== pdcd6ip (Programmed cell death 6-interacting protein) in Danio rerio [B8JLR1] ==

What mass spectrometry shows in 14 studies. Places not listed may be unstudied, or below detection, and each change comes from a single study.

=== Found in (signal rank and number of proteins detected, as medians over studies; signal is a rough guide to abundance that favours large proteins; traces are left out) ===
- PAC2 cells: no. 310 of 6400 (1 study)
- sperm: no. 290 of 4700 (1 study)
- gastrointestinal tract: no. 230 of 1700 (1 study)
- ventricle: no. 560 of 5000 (1 study)
- atrium: no. 610 of 5300 (1 study)
- eye: no. 540 of 2700 (1 study)
- embryo: no. 640 of 3800 (3 studies, 180 to 2200)
- liver: no. 1300 of 5200 (1 study)
- testis: no. 640 of 1100 (1 study)
- heart atrium: no. 570 of 830 (1 study)
- endothelial cells: no. 940 of 2000 (1 study)
- larval trunk: no. 1600 of 5700 (1 study)
- larva: no. 900 of 1300 (1 study)